# Dmel\CG16762, LP12691p, Drosophila melanogaster [Q9W012]

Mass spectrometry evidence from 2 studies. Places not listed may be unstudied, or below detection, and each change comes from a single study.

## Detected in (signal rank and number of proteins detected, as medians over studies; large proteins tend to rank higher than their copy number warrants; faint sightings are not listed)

- prepupa — no. 3600 of 6900 (1 study)

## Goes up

- POLγ exonuclease-deficient mtDNA mutator vs tamas wild-type control [fat body of third instar Drosophila melanogaster larvae]: 22x (n=4)
- POLγ exonuclease-deficient mtDNA mutator vs tamas wild-type control [whole third instar Drosophila melanogaster larvae]: 7.9x (n=4)
- Lsp2 knockdown vs control [Drosophila melanogaster prepupae]: 1.7x (n=6)